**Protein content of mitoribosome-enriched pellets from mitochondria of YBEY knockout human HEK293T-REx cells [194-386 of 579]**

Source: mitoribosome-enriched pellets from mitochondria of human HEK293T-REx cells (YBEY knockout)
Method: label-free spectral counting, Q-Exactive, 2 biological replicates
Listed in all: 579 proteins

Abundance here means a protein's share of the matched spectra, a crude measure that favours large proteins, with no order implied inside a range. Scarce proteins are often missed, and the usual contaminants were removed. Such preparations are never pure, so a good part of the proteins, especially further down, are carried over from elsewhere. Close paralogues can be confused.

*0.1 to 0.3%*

| Gene name | Accession | Description | Known location |
| --- | --- | --- | --- |
| A0A0U1RRH7 | A0A0U1RRH7 | Histone H2A |  |
| AK4 | P27144 | Adenylate kinase 4, mitochondrial | mitochondrion |
| BAG2 | O95816 | BAG family molecular chaperone regulator 2 |  |
| C3 | P01024 | Complement C3 | secreted and cell surface |
| CALR | P27797 | Calreticulin | endoplasmic reticulum and cytoplasm |
| GANAB | Q14697 | Neutral alpha-glucosidase AB | endoplasmic reticulum and Golgi |
| IDH2 | P48735 | Isocitrate dehydrogenase [NADP], mitochondrial | mitochondrion |
| IDH3A | P50213 | Isocitrate dehydrogenase [NAD] subunit alpha, mitochondrial | mitochondrion |
| LOC102724023 | A0A0B4J2D5 | Uncharacterized protein |  |
| LONP1 | P36776 | Lon protease homolog, mitochondrial | mitochondrion |
| ME2 | P23368 | NAD-dependent malic enzyme, mitochondrial | mitochondrion |
| RAB5C | P51148 | Ras-related protein Rab-5C | cell membrane and early endosome membrane |
| RPL23A | A8MUS3 | 60S ribosomal protein L23a |  |
| RPL26 | P61254 | Large ribosomal subunit protein uL24 | cytoplasm |
| RPN1 | P04843 | Dolichyl-diphosphooligosaccharide--protein glycosyltransferase subunit 1 | endoplasmic reticulum and melanosome |
| RPN2 | P04844 | Dolichyl-diphosphooligosaccharide--protein glycosyltransferase subunit 2 | endoplasmic reticulum |
| RPS14 | P62263 | Small ribosomal subunit protein uS11 | cytoplasm and nucleus |
| SLC25A13 | Q9UJS0 | Electrogenic aspartate/glutamate antiporter SLC25A13, mitochondrial | mitochondrion |
| SUPV3L1 | Q8IYB8 | ATP-dependent RNA helicase SUPV3L1, mitochondrial | nucleus and mitochondrion |
| TIMM44 | O43615 | Mitochondrial import inner membrane translocase subunit TIM44 | mitochondrion |
| TOMM22 | Q9NS69 | Mitochondrial import receptor subunit TOM22 homolog | mitochondrion |
| TOMM40 | O96008 | Mitochondrial import receptor subunit TOM40 homolog | mitochondrion |
| UQCRC1 | P31930 | Cytochrome b-c1 complex subunit 1, mitochondrial | mitochondrion |

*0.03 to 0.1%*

| Gene | Protein id | Name | Known location |
| --- | --- | --- | --- |
| AARS2 | Q5JTZ9 | Alanine--tRNA ligase, mitochondrial | mitochondrion |
| ABCB10 | Q9NRK6 | ATP-binding cassette sub-family B member 10, mitochondrial | mitochondrion |
| ABCB7 | O75027 | Iron-sulfur clusters transporter ABCB7, mitochondrial | mitochondrion |
| ABCD3 | P28288 | ATP-binding cassette sub-family D member 3 | peroxisome |
| ACADM | Q5T4U5 | Acyl-Coenzyme A dehydrogenase, C-4 to C-12 straight chain, isoform CRA_a |  |
| ACADSB | P45954 | Short/branched chain specific acyl-CoA dehydrogenase, mitochondrial | mitochondrion |
| ACOT2 | P49753 | Acyl-coenzyme A thioesterase 2, mitochondrial | mitochondrion |
| ACTC1 | P68032 | Actin, alpha cardiac muscle 1 | cytoplasm and cytoskeleton |
| AFG3L2 | Q9Y4W6 | Mitochondrial inner membrane m-AAA protease component AFG3L2 | mitochondrion |
| AGK | Q53H12 | Acylglycerol kinase, mitochondrial | mitochondrion |
| AGPS | O00116 | Alkyldihydroxyacetonephosphate synthase, peroxisomal | peroxisome |
| AK2 | P54819 | Adenylate kinase 2, mitochondrial | mitochondrion |
| ALDH1B1 | P30837 | Aldehyde dehydrogenase X, mitochondrial | mitochondrion |
| ALDH7A1 | A0A1B0GW77 | Alpha-aminoadipic semialdehyde dehydrogenase |  |
| ALDOA | P04075 | Fructose-bisphosphate aldolase A | cytoplasm and myofibril |
| ANXA2 | P07355 | Annexin A2 | secreted and extracellular space |
| ATAD1 | Q8NBU5 | Outer mitochondrial transmembrane helix translocase | mitochondrion and peroxisome |
| ATAD3B | Q5T9A4 | ATPase family AAA domain-containing protein 3B | mitochondrion |
| ATP5F1C | P36542 | ATP synthase F(1) complex subunit gamma, mitochondrial | mitochondrion |
| ATP5F1D | P30049 | ATP synthase F(1) complex subunit delta, mitochondrial | mitochondrion |
| ATP5MG | O75964 | ATP synthase F(0) complex subunit g, mitochondrial | mitochondrion |
| ATP5PB | P24539 | ATP synthase peripheral stalk subunit b, mitochondrial | mitochondrion |
| ATP5PD | O75947 | ATP synthase peripheral stalk subunit d, mitochondrial | mitochondrion |
| ATP5PF | A8MUH2 | ATP synthase-coupling factor 6, mitochondrial |  |
| BCS1L | Q9Y276 | Mitochondrial chaperone BCS1 | mitochondrion |
| BSG | P35613 | Basigin | melanosome and cell membrane |
| CALU | O43852 | Calumenin | endoplasmic reticulum and Golgi |
| CCT8 | P50990 | T-complex protein 1 subunit theta | cytoplasm and cytoskeleton |
| CGB1 | A6NKQ9 | Choriogonadotropin subunit beta variant 1 | secreted |
| CHCHD1 | Q96BP2 | Small ribosomal subunit protein mS37 | mitochondrion and nucleus |
| CHCHD3 | F8WAR4 | MICOS complex subunit |  |
| CKB | P12277 | Creatine kinase B-type | cytoplasm and cytosol |
| CLTC | A0A087WVQ6 | Clathrin heavy chain |  |
| COQ8A | Q8NI60 | Atypical kinase COQ8A, mitochondrial | mitochondrion |
| COX20 | Q5RI15 | Cytochrome c oxidase assembly protein COX20, mitochondrial | mitochondrion |
| COX4I1 | P13073 | Cytochrome c oxidase subunit 4 isoform 1, mitochondrial | mitochondrion |
| COX5A | H3BNX8 | Cytochrome c oxidase subunit 5A, mitochondrial |  |
| COX6B1 | P14854 | Cytochrome c oxidase subunit 6B1 | mitochondrion |
| COX7A2 | H0UI06 | Cytochrome c oxidase subunit 7A2, mitochondrial |  |
| CYB5B | O43169 | Cytochrome b5 type B | mitochondrion |
| CYB5R1 | Q9UHQ9 | NADH-cytochrome b5 reductase 1 | membrane |
| CYC1 | P08574 | Cytochrome c1, heme protein, mitochondrial | mitochondrion |
| CYCS | P99999 | Cytochrome c | mitochondrion |
| DARS2 | Q6PI48 | Aspartate--tRNA ligase, mitochondrial | mitochondrion |
| DDOST | P39656 | Dolichyl-diphosphooligosaccharide--protein glycosyltransferase 48 kDa subunit | endoplasmic reticulum |
| DDX28 | Q9NUL7 | Probable ATP-dependent RNA helicase DDX28 | nucleus and mitochondrion |
| DIABLO | Q9NR28 | Diablo IAP-binding mitochondrial protein | mitochondrion and cytoplasm |
| DNAJC11 | Q9NVH1 | DnaJ homolog subfamily C member 11 | mitochondrion |
| DYNC1H1 | Q14204 | Cytoplasmic dynein 1 heavy chain 1 | cytoplasm and cytoskeleton |
| ECI1 | P42126 | Enoyl-CoA delta isomerase 1, mitochondrial | mitochondrion |
| EEF1G | P26641 | Elongation factor 1-gamma |  |
| ESYT1 | Q9BSJ8 | Extended synaptotagmin-1 | endoplasmic reticulum and cell membrane |
| FAM162A | Q96A26 | Protein FAM162A | mitochondrion |
| FASTKD2 | Q9NYY8 | FAST kinase domain-containing protein 2, mitochondrial | mitochondrion |
| FDXR | P22570 | NADPH:adrenodoxin oxidoreductase, mitochondrial | mitochondrion |
| FECH | P22830 | Ferrochelatase, mitochondrial | mitochondrion |
| FKBP8 | Q14318 | Peptidyl-prolyl cis-trans isomerase FKBP8 | mitochondrion |
| FLNA | P21333 | Filamin-A | cytoplasm and cell cortex |
| FSHB | P01225 | Follitropin subunit beta | secreted |
| GAPDH | P04406 | Glyceraldehyde-3-phosphate dehydrogenase | cytoplasm and cytosol |
| GLS | O94925 | Glutaminase kidney isoform, mitochondrial | mitochondrion and cytoplasm |
| GNB1 | P62873 | Guanine nucleotide-binding protein G(I)/G(S)/G(T) subunit beta-1 |  |
| GTPBP10 | A4D1E9 | GTP-binding protein 10 | nucleus and nucleolus |
| H1-3 | P16402 | Histone H1.3 | nucleus and chromosome |
| HACD3 | Q9P035 | Very-long-chain (3R)-3-hydroxyacyl-CoA dehydratase 3 | endoplasmic reticulum |
| HADH | E9PF18 | Hydroxyacyl-coenzyme A dehydrogenase, mitochondrial |  |
| HDHD5 | Q9BXW7 | Haloacid dehalogenase-like hydrolase domain-containing 5 |  |
| HIBADH | P31937 | 3-hydroxyisobutyrate dehydrogenase, mitochondrial | mitochondrion |
| HIBCH | Q6NVY1 | 3-hydroxyisobutyryl-CoA hydrolase, mitochondrial | mitochondrion |
| HINT2 | Q9BX68 | Adenosine 5'-monophosphoramidase HINT2 | mitochondrion |
| HIST1H2BN | U3KQK0 | Histone H2B |  |
| HLA-A | P04439 | HLA class I histocompatibility antigen, A alpha chain | cell membrane and endoplasmic reticulum |
| HNRNPU | Q00839 | Heterogeneous nuclear ribonucleoprotein U | nucleus and chromosome |
| HSD17B4 | P51659 | Peroxisomal multifunctional enzyme type 2 | peroxisome |
| HSDL2 | Q6YN16 | Hydroxysteroid dehydrogenase-like protein 2 | peroxisome and mitochondrion |
| IDH3B | A0A087WZN1 | Isocitrate dehydrogenase |  |
| IGF2BP1 | Q9NZI8 | Insulin-like growth factor 2 mRNA-binding protein 1 | nucleus and cytoplasm |
| KPNB1 | Q14974 | Importin subunit beta-1 | cytoplasm and nucleus |
| KRT19 | P08727 | Keratin, type I cytoskeletal 19 |  |
| KTN1 | Q86UP2 | Kinectin | endoplasmic reticulum |
| LGALS3BP | Q08380 | Galectin-3-binding protein | secreted and extracellular space |
| LMAN2 | Q12907 | Vesicular integral-membrane protein VIP36 | endoplasmic reticulum and Golgi |
| LRRC59 | Q96AG4 | Leucine-rich repeat-containing protein 59 | microsome membrane and endoplasmic reticulum |
| MAOA | P21397 | Amine oxidase [flavin-containing] A | mitochondrion |
| MARCKS | P29966 | Myristoylated alanine-rich C-kinase substrate | cell membrane and cytoplasm |
| MGST3 | Q5VV89 | Microsomal glutathione S-transferase 3 |  |
| MMAB | Q96EY8 | Corrinoid adenosyltransferase MMAB | mitochondrion |
| MOGS | Q13724 | Mannosyl-oligosaccharide glucosidase | endoplasmic reticulum |
| MPC2 | O95563 | Mitochondrial pyruvate carrier 2 | mitochondrion |
| MRPL30 | Q8TCC3 | Large ribosomal subunit protein uL30m | mitochondrion |
| MRPL33 | O75394 | Large ribosomal subunit protein bL33m | mitochondrion |
| MRPL35 | Q9NZE8 | Large ribosomal subunit protein bL35m | mitochondrion |
| MRPL57 | Q9BQC6 | Large ribosomal subunit protein mL63 | mitochondrion |
| MT-CO2 | P00403 | Cytochrome c oxidase subunit 2 | mitochondrion |
| MTCH2 | Q9Y6C9 | Mitochondrial carrier homolog 2 | mitochondrion |
| MTHFD2 | P13995 | Bifunctional methylenetetrahydrofolate dehydrogenase/cyclohydrolase, mitochondrial | mitochondrion |
| MYH9 | P35579 | Myosin-9 | cytoplasm and cytoskeleton |
| NDUFA4 | O00483 | Cytochrome c oxidase subunit NDUFA4 | mitochondrion |
| NDUFA9 | Q16795 | NADH dehydrogenase [ubiquinone] 1 alpha subcomplex subunit 9, mitochondrial | mitochondrion |
| NDUFAB1 | O14561 | Acyl carrier protein, mitochondrial | mitochondrion |
| NDUFS2 | O75306 | NADH dehydrogenase [ubiquinone] iron-sulfur protein 2, mitochondrial | mitochondrion |
| NDUFS3 | O75489 | NADH dehydrogenase [ubiquinone] iron-sulfur protein 3, mitochondrial | mitochondrion |
| NDUFS8 | O00217 | NADH dehydrogenase [ubiquinone] iron-sulfur protein 8, mitochondrial | mitochondrion |
| NME1-NME2 | Q32Q12 | Nucleoside diphosphate kinase |  |
| OCIAD1 | Q9NX40 | OCIA domain-containing protein 1 | endosome |
| OXCT1 | P55809 | Succinyl-CoA:3-ketoacid coenzyme A transferase 1, mitochondrial | mitochondrion |
| P4HB | P07237 | Protein disulfide-isomerase | endoplasmic reticulum and melanosome |
| PCBP1 | Q15365 | Poly(rC)-binding protein 1 | nucleus and cytoplasm |
| PCBP2 | Q15366 | Poly(rC)-binding protein 2 | nucleus and cytoplasm |
| PCK2 | Q16822 | Phosphoenolpyruvate carboxykinase [GTP], mitochondrial | mitochondrion |
| PDIA4 | P13667 | Protein disulfide-isomerase A4 | endoplasmic reticulum and melanosome |
| PDIA6 | Q15084 | Protein disulfide-isomerase A6 | endoplasmic reticulum and cell membrane |
| PGRMC1 | O00264 | Membrane-associated progesterone receptor component 1 | microsome membrane and smooth endoplasmic reticulum membrane |
| PHGDH | O43175 | D-3-phosphoglycerate dehydrogenase |  |
| PKM | P14618 | Pyruvate kinase PKM | cytoplasm and nucleus |
| PMPCB | O75439 | Mitochondrial-processing peptidase subunit beta | mitochondrion |
| PPA2 | Q9H2U2 | Inorganic pyrophosphatase 2, mitochondrial | mitochondrion |
| PPIA | P62937 | Peptidyl-prolyl cis-trans isomerase A | cytoplasm and secreted |
| PPIB | P23284 | Peptidyl-prolyl cis-trans isomerase B | virion and endoplasmic reticulum |
| PPIF | P30405 | Peptidyl-prolyl cis-trans isomerase F, mitochondrial | mitochondrion |
| PRDX5 | P30044 | Peroxiredoxin-5, mitochondrial | mitochondrion and cytoplasm |
| PRKCSH | K7ELL7 | Glucosidase 2 subunit beta |  |
| PTBP1 | A0A0U1RRM4 | Polypyrimidine tract-binding protein 1 |  |
| PYCR2 | Q96C36 | Pyrroline-5-carboxylate reductase 2 | cytoplasm and mitochondrion |
| RAB10 | P61026 | Ras-related protein Rab-10 | cytoplasmic vesicle membrane and Golgi |
| RAB11B | Q15907 | Ras-related protein Rab-11B | recycling endosome membrane and cytoplasmic vesicle |
| RAB1B | Q9H0U4 | Ras-related protein Rab-1B | cytoplasm and membrane |
| RAP1B | P61224 | Ras-related protein Rap-1b | cell membrane and cytoplasm |
| RAP1BL | A6NIZ1 | Ras-related protein Rap-1b-like protein | cell membrane and cytoplasm |
| RMDN3 | Q96TC7 | Regulator of microtubule dynamics protein 3 | mitochondrion and cytoplasm |
| RPL19 | P84098 | Large ribosomal subunit protein eL19 | cytoplasm |
| RPL21 | P46778 | Large ribosomal subunit protein eL21 | cytoplasm and cytosol |
| RPL24 | P83731 | Large ribosomal subunit protein eL24 | cytoplasm |
| RPL28 | H0YKD8 | 60S ribosomal protein L28 |  |
| RPL29 | P47914 | Large ribosomal subunit protein eL29 | cytoplasm |
| RPL31 | B7Z4C8 | 60S ribosomal protein L31 |  |
| RPL32 | F8W727 | 60S ribosomal protein L32 |  |
| RPL35 | P42766 | Large ribosomal subunit protein uL29 | cytoplasm |
| RPL35A | P18077 | Large ribosomal subunit protein eL33 | cytoplasm |
| RPL36 | Q9Y3U8 | Large ribosomal subunit protein eL36 | cytoplasm and cytosol |
| RPS16 | Q6IPX4 | 40S ribosomal protein S16 |  |
| RPS18 | P62269 | Small ribosomal subunit protein uS13 | cytoplasm |
| RPS27A | P62979 | Ubiquitin-ribosomal protein eS31 fusion protein | cytoplasm and nucleus |
| RPS6 | P62753 | Small ribosomal subunit protein eS6 | cytoplasm and nucleus |
| RTN4 | Q9NQC3 | Reticulon-4 | endoplasmic reticulum and cell membrane |
| SAMM50 | Q9Y512 | Sorting and assembly machinery component 50 homolog | mitochondrion and cytoplasm |
| SDHB | P21912 | Succinate dehydrogenase [ubiquinone] iron-sulfur subunit, mitochondrial | mitochondrion |
| SERPINH1 | P50454 | Serpin H1 | endoplasmic reticulum |
| SLC25A11 | Q02978 | Mitochondrial 2-oxoglutarate/malate carrier protein | mitochondrion |
| SLC25A24 | Q6NUK1 | Mitochondrial adenyl nucleotide antiporter SLC25A24 | mitochondrion |
| SLC25A6 | P12236 | ADP/ATP translocase 3 | mitochondrion and membrane |
| SLIRP | G3V2S9 | SRA stem-loop-interacting RNA-binding protein, mitochondrial |  |
| STT3A | P46977 | Dolichyl-diphosphooligosaccharide--protein glycosyltransferase subunit STT3A | endoplasmic reticulum |
| SUCLA2 | Q9P2R7 | Succinate--CoA ligase [ADP-forming] subunit beta, mitochondrial | mitochondrion |
| SUCLG1 | P53597 | Succinate--CoA ligase [ADP/GDP-forming] subunit alpha, mitochondrial | mitochondrion |
| SUCLG2 | Q96I99 | Succinate--CoA ligase [GDP-forming] subunit beta, mitochondrial | mitochondrion |
| SYNJ2BP-COX16 | A0A087WUM0 | SYNJ2BP-COX16 readthrough |  |
| TBRG4 | Q969Z0 | FAST kinase domain-containing protein 4 | mitochondrion |
| TECR | Q9NZ01 | Very-long-chain enoyl-CoA reductase | endoplasmic reticulum |
| TFAM | Q00059 | Transcription factor A, mitochondrial | mitochondrion |
| TM9SF3 | Q9HD45 | Transmembrane 9 superfamily member 3 | membrane |
| TOMM70 | O94826 | Mitochondrial import receptor subunit TOM70 | mitochondrion |
| TRUB2 | O95900 | Pseudouridylate synthase TRUB2, mitochondrial | mitochondrion |
| TSFM | P43897 | Elongation factor Ts, mitochondrial | mitochondrion |
| TUBB4B | P68371 | Tubulin beta-4B chain | cytoplasm and cytoskeleton |
| UQCRC2 | P22695 | Cytochrome b-c1 complex subunit 2, mitochondrial | mitochondrion |
| UQCRFS1 | P47985 | Cytochrome b-c1 complex subunit Rieske, mitochondrial | mitochondrion |
| UQCRH | P07919 | Cytochrome b-c1 complex subunit 6, mitochondrial | mitochondrion |
| YARS2 | Q9Y2Z4 | Tyrosine--tRNA ligase, mitochondrial | mitochondrion |
| YBX1 | H0Y449 | Nuclease-sensitive element-binding protein 1 |  |